**pelo (Protein pelota) in Drosophila melanogaster [P48612]**

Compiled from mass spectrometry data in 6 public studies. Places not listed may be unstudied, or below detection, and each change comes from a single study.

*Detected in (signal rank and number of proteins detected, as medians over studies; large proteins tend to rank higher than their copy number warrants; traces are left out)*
  S2R+ cells	rank 2000 of 4200 (1 study)
  testis	rank 2400 of 5700 (1 study)
  larva	rank 2700 of 5100 (2 studies, 2400 to 3000)
  prepupa	rank 4500 of 6900 (1 study)

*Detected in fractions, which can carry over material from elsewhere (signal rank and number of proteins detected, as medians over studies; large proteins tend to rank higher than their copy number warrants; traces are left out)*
  L2-4 cells, final pellet	rank 910 of 3300 (1 study)

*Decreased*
  dissected guts of adult female Drosophila melanogaster; P. entomophila infection (16 h) vs uninfected: 1.7× (n=5)